## Rattus norvegicus Cyp4x1 (Cytochrome P450 4X1)

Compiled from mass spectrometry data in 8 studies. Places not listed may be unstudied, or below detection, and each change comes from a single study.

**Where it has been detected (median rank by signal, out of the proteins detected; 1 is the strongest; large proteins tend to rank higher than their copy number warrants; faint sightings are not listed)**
  spinal cord — no. 3100 of 6000 (2 studies)
  hippocampus — no. 3800 of 8000 (3 studies, 2700 to 3900)
  frontal cortex — no. 3500 of 5800 (2 studies, 3300 to 3800)

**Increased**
  3 h after oleic acid vs before treatment — lung tissue of rats — 2.3× (n=3)
  24 h after oleic acid vs before treatment — lung tissue of rats — 1.5× (n=3)